**SUCLG2, Succinate--CoA ligase [GDP-forming] subunit beta, mitochondrial in Bos taurus**

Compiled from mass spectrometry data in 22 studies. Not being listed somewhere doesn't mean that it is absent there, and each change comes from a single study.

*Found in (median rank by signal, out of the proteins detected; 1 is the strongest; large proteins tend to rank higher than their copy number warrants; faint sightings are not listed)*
• MDBK cells (Bos taurus with Caprine alphaherpesvirus 1) | rank 100 of 3100 (1 study)
• MDBK cells | rank 110 of 3100 (1 study)
• sperm | rank 170 of 1700 (3 studies, 130 to 180)
• 8-12 cell embryo | rank 190 of 1600 (1 study)
• submandibular gland | rank 280 of 3100 (1 study)
• 4-6 cell embryo | rank 240 of 1600 (1 study)
• embryo | rank 250 of 1700 (1 study)
• testis | rank 410 of 4400 (1 study)
• myoblasts | rank 460 of 4800 (1 study)
• rumen wall | rank 180 of 560 (1 study)
• arcuate nucleus | rank 550 of 4300 (1 study)
• anterior pituitary | rank 570 of 3800 (1 study)
• blastocyst | rank 490 of 2200 (2 studies, 450 to 530)
• granulosa cells | rank 720 of 4100 (1 study)
• oocytes | rank 340 of 840 (1 study)
• milk somatic cells | rank 480 of 1500 (1 study)
• cumulus cells | rank 790 of 2100 (1 study)
• liver | rank 490 of 720 (1 study)
• corpus luteum | rank 770 of 1700 (1 study)
• skeletal muscle | rank 630 of 940 (1 study)
• kidney | rank 2200 of 5200 (1 study)

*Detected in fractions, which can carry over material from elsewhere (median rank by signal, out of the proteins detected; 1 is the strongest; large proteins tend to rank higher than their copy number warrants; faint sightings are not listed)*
• heart, mitochondria | rank 110 of 3500 (1 study)
• liver, membranes | rank 280 of 1000 (1 study)

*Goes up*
• corpus luteum of German Fleckvieh dairy cows; estrous cycle day 8-12 vs day 5-7: 2.1x (n=8)
• primary bovine myoblast lines derived from skeletal muscle and expanded in culture; conventional differentiation medium vs undifferentiated myoblasts in myoblast medium: 1.7x (n=2)